Title: PS O-37:5

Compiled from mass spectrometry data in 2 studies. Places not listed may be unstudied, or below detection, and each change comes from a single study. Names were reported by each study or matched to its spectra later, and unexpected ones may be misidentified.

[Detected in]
- A375 cells (Homo sapiens); 1 study
- frontal cortex (Homo sapiens); 1 study

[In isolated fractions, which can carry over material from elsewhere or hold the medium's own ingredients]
- frontal cortex, extracellular vesicles (Homo sapiens); 1 study